**Sus scrofa COMM domain containing 9 (COMMD9)**

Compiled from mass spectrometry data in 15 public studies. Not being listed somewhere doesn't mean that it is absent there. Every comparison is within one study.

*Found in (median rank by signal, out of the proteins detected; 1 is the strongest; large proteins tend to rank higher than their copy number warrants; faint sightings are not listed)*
- heart left ventricle  rank 1500 of 3500 (1 study)
- cerebral cortex  rank 1800 of 4600 (1 study)
- skeletal muscle  rank 1500 of 3000 (1 study)
- peripheral blood mononuclear cells  rank 1500 of 2800 (1 study)
- lung upper lobe  rank 1600 of 2900 (1 study)
- lung lower lobe  rank 1600 of 3200 (1 study)
- pancreas  rank 2300 of 6500 (2 studies, 1800 to 2900)
- airway leukocytes  rank 1400 of 2400 (1 study)
- left ventricle  rank 2500 of 5000 (1 study)
- left atrium  rank 2600 of 5200 (1 study)
- caudate nucleus  rank 2600 of 5100 (1 study)
- right atrium  rank 2700 of 5200 (1 study)
- longissimus dorsi muscle  rank 2600 of 5100 (1 study)
- right ventricle  rank 2700 of 5000 (1 study)
- liver  rank 2900 of 5600 (1 study)
- pancreatic ductal organoids  rank 3600 of 8300 (1 study)
- anterior pituitary cells  rank 3200 of 6400 (1 study)
- lung  rank 2900 of 4600 (1 study)
- lung  rank 4100 of 6100 (1 study)